== zipA, Cell division protein ZipA in Pseudomonas aeruginosa ==

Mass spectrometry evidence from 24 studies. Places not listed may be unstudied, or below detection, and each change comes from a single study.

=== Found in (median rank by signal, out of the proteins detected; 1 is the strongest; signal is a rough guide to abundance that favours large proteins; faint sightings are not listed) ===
- cultured cells (Pseudomonas aeruginosa with Pseudomonas phage WCHPA-P1) | no. 200 of 3400 (1 study)
- cultured cells | no. 500 of 2600 (20 studies, middle half 420 to 600)
- intracellular in epithelial cells (Pseudomonas aeruginosa with Homo sapiens) | no. 910 of 4200 (1 study)
- cultured cells (Pseudomonas aeruginosa with Pseudomonas phage phiKZ) | no. 920 of 3000 (2 studies, 830 to 1000)

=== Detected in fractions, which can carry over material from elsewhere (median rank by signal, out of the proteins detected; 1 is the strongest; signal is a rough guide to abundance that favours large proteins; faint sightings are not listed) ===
- cultured cells, membranes | no. 220 of 3600 (1 study)
- cultured cells, extracellular vesicles | no. 250 of 1200 (1 study)

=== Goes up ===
- Pseudomonas aeruginosa clinical isolate LESB58 grown in cation-adjusted Mueller-Hinton broth; carbenicillin (4 h) vs untreated 4 h control: 1.9× (n=4)

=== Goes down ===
- Pseudomonas aeruginosa PAO1 cells; 10 µM D3 vs DMSO: 1.5× (n=4)

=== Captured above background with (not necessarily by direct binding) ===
- streptavidin enrichments of D3 probe-labelled proteins from Pseudomonas aeruginosa PAO1 cells; 50 µM D3 probe enrichment vs DMSO: 2.1× (n=4)